# Zbtb11 – Zinc finger and BTB domain-containing protein 11 in Mus musculus

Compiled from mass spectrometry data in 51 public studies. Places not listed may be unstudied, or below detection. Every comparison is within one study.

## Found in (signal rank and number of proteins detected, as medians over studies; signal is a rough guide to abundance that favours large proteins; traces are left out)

• anterior presomitic mesoderm [#1900 of 7500 (1 study)]
• posterior presomitic mesoderm [#1900 of 7400 (1 study)]
• somites [#2100 of 7500 (1 study)]
• ML-1 cells [#3000 of 7000 (1 study)]
• blood progenitor cells [#3400 of 8300 (1 study)]
• retina [#3200 of 7300 (1 study)]
• B cells [#3200 of 6800 (2 studies, 2300 to 4100)]
• glomeruli [#3900 of 9700 (1 study)]
• striatum [#3800 of 8800 (1 study)]
• naive CD8+ T cells [#2800 of 4700 (2 studies, 2800 to 2900)]
• CD8+ T cells [#3700 of 7400 (4 studies, 2900 to 5200)]
• B16-F10 cells [#3700 of 7400 (1 study)]
• lymph node T cells [#3800 of 7000 (1 study)]
• embryonic stem cells [#3600 of 6000 (4 studies, 2200 to 4600)]
• MH22a cells [#3700 of 6300 (1 study)]
• MIN6 cells [#4400 of 8300 (1 study)]
• embryonic fibroblasts [#4100 of 7300 (4 studies, 2700 to 4800)]
• IMG microglial cells [#4400 of 7300 (1 study)]
• E0771 cells [#4000 of 6000 (1 study)]
• activated B cells [#4600 of 7800 (2 studies, 4500 to 4700)]
• CD4+ T cells [#4500 of 7200 (4 studies, 2900 to 5300)]
• bone marrow inflammatory monocytes [#4300 of 6700 (1 study)]
• pluripotent stem cells [#4500 of 7000 (1 study)]
• NSC-34 cells [#4300 of 6300 (1 study)]
• T cells [#4500 of 6800 (2 studies, 3900 to 5100)]
• brain [#5300 of 9400 (3 studies, 4100 to 6800)]
• microglia [#4600 of 7000 (1 study)]
• NIH-3T3 cells [#4600 of 6800 (1 study)]
• Th2 cells [#4700 of 7100 (1 study)]
• cortical neurons [#5500 of 8600 (1 study)]
• liver [#5500 of 8500 (2 studies, 3800 to 7300)]
• thymus [#5400 of 8000 (1 study)]
• kidney [#6700 of 11000 (1 study)]

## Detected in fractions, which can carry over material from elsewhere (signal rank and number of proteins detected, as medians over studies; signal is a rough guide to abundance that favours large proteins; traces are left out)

• embryonic stem cells, chromatin [#2100 of 7900 (1 study)]

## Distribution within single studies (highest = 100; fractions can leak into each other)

• late 1-cell embryo 100, 4-cell embryo 50, late 2-cell embryo 49, MII oocytes 35, down to morula 13

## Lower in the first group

• CLPP siRNA vs non-targeting control siRNA — mouse embryonic fibroblasts — 1.9x (n=4)
• 72 h of epiblast-like cell induction vs untreated — mouse embryonic stem cells (E14TG2a) differentiated towards epiblast-like cells — 1.8x (n=4)
• IRE1 knockout vs wild type — murine T cells — 1.9x (n=3)

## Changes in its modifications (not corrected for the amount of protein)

• S493 phosphorylation (G5E8B9): JAK2 V617F vs wild-type JAK2, both untreated — mouse Ba/F3 pro-B cells expressing JAK2 — 1.7x lower (n=4)
• S508 phosphorylation (G5E8B9): 4OHT induction of cRAF-ErT2 (2 h) vs non-induced, both with DMSO — Erk1-knockout, Erk2-null mouse embryonic stem cells expressing analogue-sensitive Erk2 Q103A and inducible cRAF-ErT2 — 2.1x higher (n=3)
• S508 phosphorylation (G5E8B9): 1-NM-PP1 vs DMSO pretreatment, both with 4OHT induction — Erk1-knockout, Erk2-null mouse embryonic stem cells expressing analogue-sensitive Erk2 Q103A and inducible cRAF-ErT2 — 1.9x lower (n=3)